**Protein changes in mouse OT-I cytotoxic T lymphocytes after CRISPR/Cas9 deletion of Cdc42**

CDC42 is a Rho-family GTPase that controls actin organisation and cell polarity. Cultured OT-I cytotoxic T lymphocytes from mouse spleen were electroporated with Cas9 ribonucleoproteins targeting Cdc42 exons or with a non-targeting guide, and whole cells were collected 72 hours later, when killing ability had recovered despite loss of the protein. Each knockout sample is paired with a control from the same mouse, and the edited cells are a pooled population rather than a single clone.

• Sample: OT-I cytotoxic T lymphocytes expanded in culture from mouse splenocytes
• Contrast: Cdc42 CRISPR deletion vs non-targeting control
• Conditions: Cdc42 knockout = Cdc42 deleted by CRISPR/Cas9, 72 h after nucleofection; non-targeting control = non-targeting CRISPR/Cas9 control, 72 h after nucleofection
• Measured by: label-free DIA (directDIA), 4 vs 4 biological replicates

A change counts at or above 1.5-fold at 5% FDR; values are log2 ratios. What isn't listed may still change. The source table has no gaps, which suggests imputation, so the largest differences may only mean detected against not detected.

Of 5026 proteins compared, 1 was higher and 4 lower in “Cdc42 knockout” than in “non-targeting control”.

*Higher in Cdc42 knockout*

| gene | accession | protein name | log2 ratio | replicates agreeing |
| --- | --- | --- | --- | --- |
| Rasa3 | Q60790 | Ras GTPase-activating protein 3 | +0.8 | 4/4 |

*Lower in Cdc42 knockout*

| gene | accession | protein | log2 ratio | replicates agreeing |
| --- | --- | --- | --- | --- |
| Cdc42se2 | Q8BGH7 | CDC42 small effector protein 2 | -2.8 | 2/2 |
| Cdc42 | P60766 | Cell division control protein 42 homolog | -2.7 | 4/4 |
| Cd82 | P40237 | CD82 antigen | -0.7 | 4/4 |
| Slc1a5 | P51912 | Neutral amino acid transporter B(0) | -0.6 | 4/4 |

CDC42 itself falls sharply, and CDC42 small effector protein 2, which binds active CDC42, falls with it, plausibly because it is unstable without its partner. The Ras GTPase-activating protein RASA3 rises, in keeping with adjustment of small GTPase signalling after CDC42 loss.